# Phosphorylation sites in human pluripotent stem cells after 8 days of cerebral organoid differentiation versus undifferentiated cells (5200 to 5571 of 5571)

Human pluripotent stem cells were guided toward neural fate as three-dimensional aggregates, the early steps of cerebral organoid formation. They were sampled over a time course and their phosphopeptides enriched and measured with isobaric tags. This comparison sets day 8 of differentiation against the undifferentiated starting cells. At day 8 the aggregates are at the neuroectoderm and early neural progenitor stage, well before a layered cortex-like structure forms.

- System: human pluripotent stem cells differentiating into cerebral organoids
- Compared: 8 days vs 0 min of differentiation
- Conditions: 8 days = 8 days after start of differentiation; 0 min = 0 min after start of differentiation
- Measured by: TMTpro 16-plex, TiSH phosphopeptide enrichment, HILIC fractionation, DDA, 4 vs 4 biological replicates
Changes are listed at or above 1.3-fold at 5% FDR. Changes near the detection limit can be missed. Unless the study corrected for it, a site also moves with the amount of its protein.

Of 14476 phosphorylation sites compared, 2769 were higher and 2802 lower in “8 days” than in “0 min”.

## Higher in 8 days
symbol,residue,protein_id,protein_name,fold
RB1,S249,P06400,Retinoblastoma-associated protein,1.3x
ACIN1,T363,Q9UKV3,Apoptotic chromatin condensation inducer in the nucleus,1.3x
CEP170,S879,Q5SW79,Centrosomal protein of 170 kDa,1.3x
NF1,S2543,P21359,Neurofibromin,1.3x
AFDN,S1172,P55196,Afadin,1.3x
SIPA1L3,S1254,O60292,Signal-induced proliferation-associated 1-like protein 3,1.3x
AAMDC,S46,Q9H7C9,Mth938 domain-containing protein,1.3x
XRCC1,S446,P18887,DNA repair protein XRCC1,1.3x
IMPA1,S37,P29218,Inositol monophosphatase 1,1.3x
PHLDB2,S415,Q86SQ0,Pleckstrin homology-like domain family B member 2,1.3x
NAB2,S6,Q15742,NGFI-A-binding protein 2,1.3x
SEC62,S117,Q99442,Translocation protein SEC62,1.3x
CEP350,S1502,Q5VT06,Centrosome-associated protein 350,1.3x
PRKAB2,S39,O43741,5'-AMP-activated protein kinase subunit beta-2,1.3x
PRKCG,T655,P05129,Protein kinase C gamma type,1.3x
ANTXR1,S362,Q9H6X2,Anthrax toxin receptor 1,1.3x
KDM5A,S1666,P29375,Lysine-specific demethylase 5A,1.3x
BRWD3,S1579,Q6RI45,Bromodomain and WD repeat-containing protein 3,1.3x
MAP4,T942,P27816,Microtubule-associated protein,1.3x
PRPF40B,S764,Q6NWY9,Pre-mRNA-processing factor 40 homolog B,1.3x
PAXX,S152,Q9BUH6,Protein PAXX,1.3x
ADGRL1,S1447,O94910,Adhesion G protein-coupled receptor L1,1.3x
ABI2,S227,Q9NYB9,Abl interactor 2,1.3x
RERE,S1266,Q9P2R6,Arginine-glutamic acid dipeptide repeats protein,1.3x
ARHGAP5,S1176,Q13017,Rho GTPase-activating protein 5,1.3x
EIF3D,S161,O15371,Eukaryotic translation initiation factor 3 subunit D,1.3x
PRPF38B,S290,Q5VTL8,Pre-mRNA-splicing factor 38B,1.3x
TSC22D4,T229,Q9Y3Q8,TSC22 domain family protein 4,1.3x
CDC42EP2,S109,O14613,Cdc42 effector protein 2,1.3x
INPP5F,S830,Q9Y2H2,Phosphatidylinositide phosphatase SAC2,1.3x
TMEM9,S137,Q9P0T7,Transmembrane protein 9,1.3x
CPSF6,T407,Q16630,Cleavage and polyadenylation specificity factor subunit 6,1.3x
NCOR1,S1195,O75376,Nuclear receptor corepressor 1,1.3x
AGAP1,T303,Q9UPQ3,"Arf-GAP with GTPase, ANK repeat and PH domain-containing protein 1",1.3x
EP400,S721,Q96L91,E1A-binding protein p400,1.3x
MAP4,S928,P27816,Microtubule-associated protein,1.3x
CHAMP1,S476,Q96JM3,Chromosome alignment-maintaining phosphoprotein 1,1.3x
USP42,S1166,Q9H9J4,Ubiquitin carboxyl-terminal hydrolase 42,1.3x
IQGAP3,S1424,Q86VI3,Ras GTPase-activating-like protein IQGAP3,1.3x
SAFB,S601,Q15424,Scaffold attachment factor B1,1.3x
WIPF1,T398,O43516,WAS/WASL-interacting protein family member 1,1.3x
RBM10,S788,P98175-5,RNA-binding protein 10,1.3x
PHLDB1,S404,Q86UU1,Pleckstrin homology-like domain family B member 1,1.3x
GLCCI1,S258,Q86VQ1,Glucocorticoid-induced transcript 1 protein,1.3x
NAA10,S205,P41227,N-alpha-acetyltransferase 10,1.3x
APC,S2270,P25054,Adenomatous polyposis coli protein,1.3x
TP53BP1,T357,Q12888,TP53-binding protein 1,1.3x
KMT2A,S532,Q03164,Histone-lysine N-methyltransferase 2A,1.3x
TIAM1,T319,Q13009,Rho guanine nucleotide exchange factor TIAM1,1.3x
MYO9B,S1992,Q13459,Unconventional myosin-IXb,1.3x
KIAA1671,S1800,Q9BY89,Uncharacterized protein KIAA1671,1.3x
DIDO1,S1714,Q9BTC0,Death-inducer obliterator 1,1.3x
SHROOM2,T962,Q13796,Protein Shroom2,1.3x
RPTOR,S863,Q8N122,Regulatory-associated protein of mTOR,1.3x
SIPA1L3,S1364,O60292,Signal-induced proliferation-associated 1-like protein 3,1.3x
ZNF608,S1402,Q9ULD9,Zinc finger protein 608,1.3x
HUWE1,S2888,Q7Z6Z7,E3 ubiquitin-protein ligase HUWE1,1.3x
BICD2,T567,Q8TD16,Protein bicaudal D homolog 2,1.3x
MEF2D,S231,Q14814,Myocyte-specific enhancer factor 2D,1.3x
SCRIB,S1561,A0A0G2JNZ2,Protein scribble homolog,1.3x
ZNF318,S2101,Q5VUA4,Zinc finger protein 318,1.3x
ASMTL,S21,O95671,Probable bifunctional dTTP/UTP pyrophosphatase/methyltransferase protein,1.3x
AKAP12,S364,Q02952,A-kinase anchor protein 12,1.3x
MTCL2,S1541,O94964,Microtubule cross-linking factor 2,1.3x
CDC42EP4,S91,Q9H3Q1,Cdc42 effector protein 4,1.3x
KLF12,S202,Q9Y4X4,Krueppel-like factor 12,1.3x
ZNF608,S1430,Q9ULD9,Zinc finger protein 608,1.3x
RAVER1,S17,Q8IY67,Ribonucleoprotein PTB-binding 1,1.3x
SMG9,S53,Q9H0W8,Nonsense-mediated mRNA decay factor SMG9,1.3x
PML,S505,P29590,Protein PML,1.3x
TRIO,S2455,O75962,Triple functional domain protein,1.3x
PURB,S304,Q96QR8,Transcriptional regulator protein Pur-beta,1.3x
CCDC12,S149,Q8WUD4,Coiled-coil domain-containing protein 12,1.3x
ARHGAP32,S952,A7KAX9,Rho GTPase-activating protein 32,1.3x
PHF3,S283,Q92576,PHD finger protein 3,1.3x
CEP350,S1648,Q5VT06,Centrosome-associated protein 350,1.3x
CDC14A,S484,Q9UNH5,Dual specificity protein phosphatase CDC14A,1.3x
CCDC88A,S1702,Q3V6T2,Girdin,1.3x
HDGF,S132,P51858,Hepatoma-derived growth factor,1.3x
TARBP2,S246,Q15633,RISC-loading complex subunit TARBP2,1.3x
RPS8,T130,P62241,Small ribosomal subunit protein eS8,1.3x
DLG5,T946,Q8TDM6,Disks large homolog 5,1.3x
RGL2,S409,O15211,Ral guanine nucleotide dissociation stimulator-like 2,1.3x
POU2F1,T270,P14859,"POU domain, class 2, transcription factor 1",1.3x
PHLDB2,S334,Q86SQ0,Pleckstrin homology-like domain family B member 2,1.3x
MAP3K1,S923,Q13233,Mitogen-activated protein kinase kinase kinase 1,1.3x
YIPF1,S43,Q9Y548,Protein YIPF1,1.3x
BNIP2,S235,J3KN59,BCL2/adenovirus E1B 19 kDa protein-interacting protein 2,1.3x
SPAG9,T226,O60271,C-Jun-amino-terminal kinase-interacting protein 4,1.3x
ZKSCAN2,S136,Q63HK3,Zinc finger protein with KRAB and SCAN domains 2,1.3x
TOP2B,S1581,Q02880,DNA topoisomerase 2-beta,1.3x
HIRIP3,S530,Q9BW71,HIRA-interacting protein 3,1.3x
MICALL2,S153,Q8IY33,MICAL-like protein 2,1.3x
STT3B,S498,Q8TCJ2,Dolichyl-diphosphooligosaccharide--protein glycosyltransferase subunit STT3B,1.3x
AKAP12,S651,Q02952,A-kinase anchor protein 12,1.3x
SF3B1,T278,O75533,Splicing factor 3B subunit 1,1.3x
AKAP12,S219,Q02952,A-kinase anchor protein 12,1.3x
DVL3,S125,Q92997,Segment polarity protein dishevelled homolog DVL-3,1.3x
HNRNPC,S239,P07910,Heterogeneous nuclear ribonucleoproteins C1/C2,1.3x
N4BP1,T242,O75113,NEDD4-binding protein 1,1.3x
NUCKS1,S79,Q9H1E3,Nuclear ubiquitous casein and cyclin-dependent kinase substrate 1,1.3x
CPSF7,S60,Q8N684,Cleavage and polyadenylation specificity factor subunit 7,1.3x
POLR2A,S1878,P24928,DNA-directed RNA polymerase II subunit RPB1,1.3x
SMAP,S24,O00193,Small acidic protein,1.3x
HSPH1,S557,Q92598,Heat shock protein 105 kDa,1.3x
LRRFIP1,S120,Q32MZ4,Leucine-rich repeat flightless-interacting protein 1,1.3x
KIDINS220,S1555,Q9ULH0,Kinase D-interacting substrate of 220 kDa,1.3x
PLS3,S339,P13797,Plastin-3,1.3x
AKAP13,T1930,Q12802,A-kinase anchor protein 13,1.3x
RBSN,S230,Q9H1K0,Rabenosyn-5,1.3x
PPP1R12C,S427,Q9BZL4,Protein phosphatase 1 regulatory subunit 12C,1.3x
C2CD5,S321,Q86YS7,C2 domain-containing protein 5,1.3x
LEO1,S162,Q8WVC0,RNA polymerase-associated protein LEO1,1.3x
JPT1,S87,Q9UK76,Jupiter microtubule associated homolog 1,1.3x
NAB2,S147,Q15742,NGFI-A-binding protein 2,1.3x
TP53BP1,S1028,Q12888,TP53-binding protein 1,1.3x
VIPAS39,S121,Q9H9C1,Spermatogenesis-defective protein 39 homolog,1.3x
SEC31A,S1163,O94979,Protein transport protein Sec31A,1.3x
UBN2,S1123,Q6ZU65,Ubinuclein-2,1.3x
FGD1,S116,P98174,"FYVE, RhoGEF and PH domain-containing protein 1",1.3x
JPT1,S88,Q9UK76,Jupiter microtubule associated homolog 1,1.3x
OSBPL3,S304,Q9H4L5,Oxysterol-binding protein-related protein 3,1.3x
AKT1S1,S247,Q96B36,Proline-rich AKT1 substrate 1,1.3x
NEK9,S869,Q8TD19,Serine/threonine-protein kinase Nek9,1.3x
KDM5A,S225,P29375,Lysine-specific demethylase 5A,1.3x
TJAP1,T547,Q5JTD0,Tight junction-associated protein 1,1.3x
USP34,S3406,Q70CQ2,Ubiquitin carboxyl-terminal hydrolase 34,1.3x
MAP3K1,S924,Q13233,Mitogen-activated protein kinase kinase kinase 1,1.3x
CLASP1,S1091,Q7Z460,CLIP-associating protein 1,1.3x
GBF1,S1299,Q92538,Golgi-specific brefeldin A-resistance guanine nucleotide exchange factor 1,1.3x
LSM14A,S216,Q8ND56,Protein LSM14 homolog A,1.3x
ZNF423,S604,Q2M1K9,Zinc finger protein 423,1.3x
ZC3H13,S1366,Q5T200,Zinc finger CCCH domain-containing protein 13,1.3x
RICTOR,S1591,Q6R327,Rapamycin-insensitive companion of mTOR,1.3x
MED12,S700,Q93074,Mediator of RNA polymerase II transcription subunit 12,1.3x
HUWE1,S3757,Q7Z6Z7,E3 ubiquitin-protein ligase HUWE1,1.3x
USP6NL,S716,Q92738,USP6 N-terminal-like protein,1.3x
GLCCI1,S79,Q86VQ1,Glucocorticoid-induced transcript 1 protein,1.3x
RBM39,S97,Q14498,RNA-binding protein 39,1.3x
SNX15,S227,Q9NRS6,Sorting nexin-15,1.3x
MSANTD2,S27,Q6P1R3,Myb/SANT-like DNA-binding domain-containing protein 2,1.3x
NCBP3,S500,Q53F19,Nuclear cap-binding protein subunit 3,1.3x
FNBP4,S432,Q8N3X1,Formin-binding protein 4,1.3x
ARHGAP32,S892,A7KAX9,Rho GTPase-activating protein 32,1.3x
SUMO2,S28,P61956,Small ubiquitin-related modifier 2,1.3x
CHD9,S2079,Q3L8U1,Chromodomain-helicase-DNA-binding protein 9,1.3x
HUWE1,S3816,Q7Z6Z7,E3 ubiquitin-protein ligase HUWE1,1.3x
PPP1R12A,T453,O14974,Protein phosphatase 1 regulatory subunit 12A,1.3x
PML,S403,P29590,Protein PML,1.3x
RB1,T373,P06400,Retinoblastoma-associated protein,1.3x
PIKFYVE,S1754,Q9Y2I7,1-phosphatidylinositol 3-phosphate 5-kinase,1.3x
ZNF462,S1166,Q96JM2,Zinc finger protein 462,1.3x
SLAIN2,S377,Q9P270,SLAIN motif-containing protein 2,1.3x
MEX3A,S462,A1L020,RNA-binding protein MEX3A,1.3x
RBMXL1,S88,Q96E39,"RNA binding motif protein, X-linked-like-1",1.3x
ZFP36L2,S125,P47974,mRNA decay activator protein ZFP36L2,1.3x
TRIM2,T371,Q9C040,Tripartite motif-containing protein 2,1.3x
LOH12CR1,S56,G3V1P3,Loss of heterozygosity 12 chromosomal region 1 protein,1.3x
PSEN1,S43,P49768,Presenilin-1,1.3x
SSX2IP,S312,Q9Y2D8,Afadin- and alpha-actinin-binding protein,1.3x
SMAP,S17,O00193,Small acidic protein,1.3x
KIF13B,S1644,Q9NQT8,Kinesin-like protein KIF13B,1.3x
HEATR5B,S1739,Q9P2D3,HEAT repeat-containing protein 5B,1.3x
PTPN12,S449,Q05209,Tyrosine-protein phosphatase non-receptor type 12,1.3x
H1-4,T146,P10412,Histone H1.4,1.3x
TXNRD3,S42,Q86VQ6,Thioredoxin reductase 3,1.3x
WRAP53,S54,Q9BUR4,Telomerase Cajal body protein 1,1.3x
ZNF609,S560,O15014,Zinc finger protein 609,1.3x
RASA2,S234,A0A0A0MSJ9,Ras GTPase-activating protein 2,1.3x
MGA,S2127,Q8IWI9,MAX gene-associated protein,1.3x

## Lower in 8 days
symbol,site,accession,name,fold
TSC2,S981,P49815,Tuberin,1.3x
PTPN13,S2032,Q12923,Tyrosine-protein phosphatase non-receptor type 13,1.3x
KLC3,T498,Q6P597,Kinesin light chain 3,1.3x
ECT2L,T251,Q008S8,Epithelial cell-transforming sequence 2 oncogene-like,1.3x
TACC3,T59,Q9Y6A5,Transforming acidic coiled-coil-containing protein 3,1.3x
PHF3,S125,Q92576,PHD finger protein 3,1.3x
NOPCHAP1,S48,Q8N5I9,NOP protein chaperone 1,1.3x
SPHK2,S387,Q9NRA0,Sphingosine kinase 2,1.3x
CCNL2,S348,Q96S94,Cyclin-L2,1.3x
ZZEF1,S240,O43149,Zinc finger ZZ-type and EF-hand domain-containing protein 1,1.3x
NCOR2,S1558,Q9Y618,Nuclear receptor corepressor 2,1.3x
TP53BP2,S576,Q13625,Apoptosis-stimulating of p53 protein 2,1.3x
WDR44,S96,Q5JSH3,WD repeat-containing protein 44,1.3x
GATAD2A,T189,Q86YP4,Transcriptional repressor p66-alpha,1.3x
KIF2C,S187,Q99661,Kinesin-like protein KIF2C,1.3x
COPA,S402,P53621,Coatomer subunit alpha,1.3x
DDX20,S703,Q9UHI6,Probable ATP-dependent RNA helicase DDX20,1.3x
PAAT,S436,Q9H8K7,ATPase PAAT,1.3x
CDCA5,T159,Q96FF9,Sororin,1.3x
UBE2O,S896,Q9C0C9,(E3-independent) E2 ubiquitin-conjugating enzyme,1.3x
BICD1,S570,Q96G01,Protein bicaudal D homolog 1,1.3x
HCFC1,S666,P51610,Host cell factor 1,1.3x
MYO9B,S1122,Q13459,Unconventional myosin-IXb,1.3x
DOCK9,S927,Q9BZ29,Dedicator of cytokinesis protein 9,1.3x
GSE1,S840,Q14687,Genetic suppressor element 1,1.3x
VASH2,S302,Q86V25,Tubulinyl-Tyr carboxypeptidase 2,1.3x
LSR,S424,Q86X29,Lipolysis-stimulated lipoprotein receptor,1.3x
ZYX,S259,Q15942,Zyxin,1.3x
POLR1G,S136,O15446,DNA-directed RNA polymerase I subunit RPA34,1.3x
ASPSCR1,S275,Q9BZE9,Tether containing UBX domain for GLUT4,1.3x
RRP12,T77,Q5JTH9,RRP12-like protein,1.3x
TARDBP,S92,Q13148,TAR DNA-binding protein 43,1.3x
CBX3,S97,Q13185,Chromobox protein homolog 3,1.3x
VRK3,S136,Q8IV63,Serine/threonine-protein kinase VRK3,1.3x
MTA1,S562,Q13330,Metastasis-associated protein MTA1,1.3x
SRRM2,S2694,Q9UQ35,Serine/arginine repetitive matrix protein 2,1.3x
FAM133B,S84,Q5BKY9,Protein FAM133B,1.3x
SRRM2,S802,Q9UQ35,Serine/arginine repetitive matrix protein 2,1.3x
TMPO,S351,P42166,"Lamina-associated polypeptide 2, isoform alpha",1.3x
UTP14A,S29,Q9BVJ6,U3 small nucleolar RNA-associated protein 14 homolog A,1.3x
SRSF7,S223,Q16629,Serine/arginine-rich splicing factor 7,1.3x
CABIN1,T1927,Q9Y6J0,Calcineurin-binding protein cabin-1,1.3x
TMEM102,S246,Q8N9M5,Transmembrane protein 102,1.3x
MTA3,S519,Q9BTC8,Metastasis-associated protein MTA3,1.3x
EIF3E,S399,P60228,Eukaryotic translation initiation factor 3 subunit E,1.3x
KIF14,T915,Q15058,Kinesin-like protein KIF14,1.3x
EIF5B,S214,O60841,Eukaryotic translation initiation factor 5B,1.3x
ZDHHC5,S409,Q9C0B5,Palmitoyltransferase ZDHHC5,1.3x
MCM2,S108,P49736,DNA replication licensing factor MCM2,1.3x
CDK7,S164,P50613,Cyclin-dependent kinase 7,1.3x
MCM10,S143,Q7L590,Protein MCM10 homolog,1.3x
SPTBN1,S2102,Q01082,"Spectrin beta chain, non-erythrocytic 1",1.3x
ZMYM4,S242,Q5VZL5,Zinc finger MYM-type protein 4,1.3x
INCENP,S312,Q9NQS7,Inner centromere protein,1.3x
ZNF281,T888,Q9Y2X9,Zinc finger protein 281,1.3x
BRD4,S1126,O60885,Bromodomain-containing protein 4,1.3x
CIT,S1971,O14578,Citron Rho-interacting kinase,1.3x
MKI67,T588,P46013,Proliferation marker protein Ki-67,1.3x
ATF7IP2,S125,Q5U623,Activating transcription factor 7-interacting protein 2,1.3x
CCDC86,S18,Q9H6F5,Coiled-coil domain-containing protein 86,1.3x
ZC3H15,S360,Q8WU90,Zinc finger CCCH domain-containing protein 15,1.3x
PARN,S619,O95453,Poly(A)-specific ribonuclease PARN,1.3x
GTF3C2,S901,Q8WUA4,General transcription factor 3C polypeptide 2,1.3x
UBA1,S835,P22314,Ubiquitin-like modifier-activating enzyme 1,1.3x
GLYR1,S167,Q49A26,Cytokine-like nuclear factor N-PAC,1.3x
CENPF,S3023,P49454,Centromere protein F,1.3x
FAM161A,S650,Q3B820,Protein FAM161A,1.3x
ZNF638,S1400,Q14966,Zinc finger protein 638,1.3x
ADD2,S617,P35612,Beta-adducin,1.3x
NUMA1,T2000,Q14980,Nuclear mitotic apparatus protein 1,1.3x
GPBP1,S49,Q86WP2,Vasculin,1.3x
MKI67,T1298,P46013,Proliferation marker protein Ki-67,1.3x
CIC,S1648,Q96RK0,Protein capicua homolog,1.3x
ATP11C,S1126,Q8NB49,Phospholipid-transporting ATPase IG,1.3x
SORBS1,S665,Q9BX66,Sorbin and SH3 domain-containing protein 1,1.3x
CHAMP1,S405,Q96JM3,Chromosome alignment-maintaining phosphoprotein 1,1.3x
PLCB3,S537,Q01970,"1-phosphatidylinositol 4,5-bisphosphate phosphodiesterase beta-3",1.3x
RBBP6,S516,Q7Z6E9,E3 ubiquitin-protein ligase RBBP6,1.3x
UNG,T60,P13051,Uracil-DNA glycosylase,1.3x
WNK1,S167,Q9H4A3,Serine/threonine-protein kinase WNK1,1.3x
RREB1,S42,Q92766,Ras-responsive element-binding protein 1,1.3x
SALL4,S1019,Q9UJQ4,Sal-like protein 4,1.3x
CBY1,S9,Q9Y3M2,Protein chibby homolog 1,1.3x
JMJD1C,S1871,A0A1W2PNZ9,Probable JmjC domain-containing histone demethylation protein 2C,1.3x
TOP1,S112,P11387,DNA topoisomerase 1,1.3x
BPTF,S216,Q12830,Nucleosome-remodeling factor subunit BPTF,1.3x
STK39,S371,Q9UEW8,STE20/SPS1-related proline-alanine-rich protein kinase,1.3x
STUB1,S19,Q9UNE7,E3 ubiquitin-protein ligase CHIP,1.3x
MSH6,S830,P52701,DNA mismatch repair protein Msh6,1.3x
TET1,S871,Q8NFU7,Methylcytosine dioxygenase TET1,1.3x
TNKS1BP1,S966,Q9C0C2,182 kDa tankyrase-1-binding protein,1.3x
ATXN2,S772,Q99700,Ataxin-2,1.3x
SFPQ,S33,P23246,"Splicing factor, proline- and glutamine-rich",1.3x
NHSL3,S342,Q9P206,NHS-like protein 3,1.3x
AMER1,S286,Q5JTC6,APC membrane recruitment protein 1,1.3x
AXIN1,S217,O15169,Axin-1,1.3x
TPD52L2,S3,O43399,Tumor protein D54,1.3x
C6orf132,T297,Q5T0Z8,Uncharacterized protein C6orf132,1.3x
TRA2B,S22,P62995,Transformer-2 protein homolog beta,1.3x
METAP2,S63,P50579,Methionine aminopeptidase 2,1.3x
GOLPH3L,S38,Q9H4A5,Golgi phosphoprotein 3-like,1.3x
NUP214,S1963,P35658,Nuclear pore complex protein Nup214,1.3x
WDR44,S344,Q5JSH3,WD repeat-containing protein 44,1.3x
TBC1D13,S184,Q9NVG8,TBC1 domain family member 13,1.3x
PLEKHA7,S612,Q6IQ23,Pleckstrin homology domain-containing family A member 7,1.3x
GTF2I,S231,P78347,General transcription factor II-I,1.3x
WNK1,S382,Q9H4A3,Serine/threonine-protein kinase WNK1,1.3x
ABL1,S882,P00519,Tyrosine-protein kinase ABL1,1.3x
MKI67,S584,P46013,Proliferation marker protein Ki-67,1.3x
WDHD1,S407,O75717,WD repeat and HMG-box DNA-binding protein 1,1.3x
CASP8AP2,S940,Q9UKL3,CASP8-associated protein 2,1.3x
TWF2,S349,Q6IBS0,Twinfilin-2,1.3x
NUDC,T145,Q9Y266,Nuclear migration protein nudC,1.3x
PHIP,S1734,Q8WWQ0,PH-interacting protein,1.3x
CHEK1,S301,O14757,Serine/threonine-protein kinase Chk1,1.3x
NPM1,S242,P06748,Nucleophosmin,1.3x
IWS1,S398,Q96ST2,Protein IWS1 homolog,1.3x
POLR3C,S205,Q9BUI4,DNA-directed RNA polymerase III subunit RPC3,1.3x
WNK3,S701,A0A087WYK2,Serine/threonine-protein kinase WNK3,1.3x
SLC4A2,S113,P04920,Anion exchange protein 2,1.3x
TMPO,S424,P42166,"Lamina-associated polypeptide 2, isoform alpha",1.3x
STK11IP,S387,Q8N1F8,Serine/threonine-protein kinase 11-interacting protein,1.3x
AFDN,S1721,P55196,Afadin,1.3x
SOX2,S251,P48431,Transcription factor SOX-2,1.3x
TBC1D4,S341,O60343,TBC1 domain family member 4,1.3x
WDR59,T359,Q6PJI9,GATOR2 complex protein WDR59,1.3x
FNBP1L,S501,Q5T0N5,Formin-binding protein 1-like,1.3x
CCDC174,S100,A0A087WYA9,Coiled-coil domain-containing protein 174,1.3x
RRBP1,S1277,Q9P2E9,Ribosome-binding protein 1,1.3x
FGD6,S721,Q6ZV73,"FYVE, RhoGEF and PH domain-containing protein 6",1.3x
DNTTIP2,T329,Q5QJE6,Deoxynucleotidyltransferase terminal-interacting protein 2,1.3x
PRICKLE1,S683,Q96MT3,Prickle-like protein 1,1.3x
PLEKHG3,S1028,A1L390,Pleckstrin homology domain-containing family G member 3,1.3x
LEMD2,S499,Q8NC56,LEM domain-containing protein 2,1.3x
USP14,T235,P54578,Ubiquitin carboxyl-terminal hydrolase 14,1.3x
L3MBTL2,S683,Q969R5,Lethal(3)malignant brain tumor-like protein 2,1.3x
CDC26,S42,Q8NHZ8,Anaphase-promoting complex subunit CDC26,1.3x
CLIP2,S294,Q9UDT6,CAP-Gly domain-containing linker protein 2,1.3x
MYSM1,S218,Q5VVJ2,Histone H2A deubiquitinase MYSM1,1.3x
POLDIP2,T292,Q9Y2S7,Polymerase delta-interacting protein 2,1.3x
DKC1,S485,O60832,H/ACA ribonucleoprotein complex subunit DKC1,1.3x
HDLBP,S31,Q00341,Vigilin,1.3x
FLNA,S1084,P21333,Filamin-A,1.3x
EIF3H,S180,A0A087WZK9,Eukaryotic translation initiation factor 3 subunit H,1.3x
SNX11,S194,Q9Y5W9,Sorting nexin-11,1.3x
BCR,S473,P11274,Breakpoint cluster region protein,1.3x
AKIRIN2,S21,Q53H80,Akirin-2,1.3x
EXOSC9,S306,Q06265,Exosome complex component RRP45,1.3x
EIF4G1,S1596,Q04637,Eukaryotic translation initiation factor 4 gamma 1,1.3x
LARP4,S583,Q71RC2,La-related protein 4,1.3x
ERBB2,S1054,P04626,Receptor tyrosine-protein kinase erbB-2,1.3x
BCL9L,S1017,Q86UU0,B-cell CLL/lymphoma 9-like protein,1.3x
GIGYF2,S30,Q6Y7W6,GRB10-interacting GYF protein 2,1.3x
KIAA1671,T1713,Q9BY89,Uncharacterized protein KIAA1671,1.3x
KCTD3,S711,Q9Y597,BTB/POZ domain-containing protein KCTD3,1.3x
PHF3,S1898,Q92576,PHD finger protein 3,1.3x
CTNND1,T310,O60716,Catenin delta-1,1.3x
NCOA3,S728,Q9Y6Q9,Nuclear receptor coactivator 3,1.3x
PRPF3,S133,O43395,U4/U6 small nuclear ribonucleoprotein Prp3,1.3x
SRRM1,S638,Q8IYB3,Serine/arginine repetitive matrix protein 1,1.3x
SLAIN2,S81,Q9P270,SLAIN motif-containing protein 2,1.3x
RBIS,S19,Q8N0T1,Ribosomal biogenesis factor,1.3x
DHRS11,S20,Q6UWP2,Dehydrogenase/reductase SDR family member 11,1.3x
TRAM2,S361,Q15035,Translocating chain-associated membrane protein 2,1.3x
ANAPC4,S779,Q9UJX5,Anaphase-promoting complex subunit 4,1.3x
ZC3H8,S59,A0A0C4DGZ1,Zinc finger CCCH domain-containing protein 8,1.3x
VAPA,S153,Q9P0L0,Vesicle-associated membrane protein-associated protein A,1.3x
RAB31,S36,Q13636,Ras-related protein Rab-31,1.3x
TCOF1,S1228,Q13428,Treacle protein,1.3x
FASN,S1411,P49327,Fatty acid synthase,1.3x
CHAMP1,S459,Q96JM3,Chromosome alignment-maintaining phosphoprotein 1,1.3x
MSH6,S14,P52701,DNA mismatch repair protein Msh6,1.3x
PARD3,S187,Q8TEW0,Partitioning defective 3 homolog,1.3x
CC2D1B,S528,Q5T0F9,Coiled-coil and C2 domain-containing protein 1B,1.3x
WNK2,S560,F8W9F9,Serine/threonine-protein kinase WNK2,1.3x
PBRM1,S1119,Q86U86,Protein polybromo-1,1.3x
PHC1,S664,P78364,Polyhomeotic-like protein 1,1.3x
CTNND1,T916,O60716,Catenin delta-1,1.3x
NPM1,S243,P06748,Nucleophosmin,1.3x
CDK13,T494,Q14004,Cyclin-dependent kinase 13,1.3x
RPL31,S98,P62899,Large ribosomal subunit protein eL31,1.3x
CLSPN,S225,Q9HAW4,Claspin,1.3x
HTT,S1179,P42858,Huntingtin,1.3x
NUP35,T308,Q8NFH5,Nucleoporin NUP35,1.3x
TP53BP1,S1618,Q12888,TP53-binding protein 1,1.3x
TNKS1BP1,S261,Q9C0C2,182 kDa tankyrase-1-binding protein,1.3x
CGNL1,S283,Q0VF96,Cingulin-like protein 1,1.3x
LIG1,S76,P18858,DNA ligase 1,1.3x
NUP98,S608,P52948,Nuclear pore complex protein Nup98-Nup96,1.3x
TNKS1BP1,S435,Q9C0C2,182 kDa tankyrase-1-binding protein,1.3x
ZNF532,S1009,Q9HCE3,Zinc finger protein 532,1.3x
ADRM1,T217,Q16186,Proteasomal ubiquitin receptor ADRM1,1.3x
ZC3HC1,S370,Q86WB0,Nuclear-interacting partner of ALK,1.3x
JPT1,T54,Q9UK76,Jupiter microtubule associated homolog 1,1.3x
PYCR1,S301,P32322,"Pyrroline-5-carboxylate reductase 1, mitochondrial",1.3x
EIF4G1,T207,Q04637,Eukaryotic translation initiation factor 4 gamma 1,1.3x
KIAA0319L,S978,Q8IZA0,Dyslexia-associated protein KIAA0319-like protein,1.3x
TAF3,S278,Q5VWG9,Transcription initiation factor TFIID subunit 3,1.3x
INCENP,S306,Q9NQS7,Inner centromere protein,1.3x
SIRT1,S14,Q96EB6,NAD-dependent protein deacetylase sirtuin-1,1.3x
DDX10,S539,Q13206,Probable ATP-dependent RNA helicase DDX10,1.3x
GCOM1,S291,H8Y6P7,Myocardial zonula adherens protein,1.3x